**Danio rerio rps12 (40S ribosomal protein S12)**

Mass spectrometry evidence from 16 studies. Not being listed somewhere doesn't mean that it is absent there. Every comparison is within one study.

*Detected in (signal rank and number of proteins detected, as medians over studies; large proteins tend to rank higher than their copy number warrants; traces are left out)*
- endothelial cells; #45 of 2000 (1 study)
- liver; #140 of 3000 (2 studies, 63 to 210)
- larval trunk; #220 of 5700 (1 study)
- testis; #160 of 1100 (1 study)
- embryo; #220 of 1500 (3 studies, 74 to 250)
- PAC2 cells; #500 of 6400 (1 study)
- larva; #240 of 1300 (1 study)
- eye; #400 of 2700 (1 study)
- atrium; #690 of 5300 (1 study)
- ventricle; #700 of 5000 (1 study)
- gastrointestinal tract; #490 of 1700 (1 study)
- sperm; #940 of 4700 (1 study)
- heart; #640 of 1200 (1 study)
- heart atrium; #540 of 830 (1 study)

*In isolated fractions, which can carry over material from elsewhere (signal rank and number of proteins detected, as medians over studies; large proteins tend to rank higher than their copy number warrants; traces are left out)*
- lens, cortex; #200 of 1600 (1 study)
- lens, nucleus; #280 of 1500 (1 study)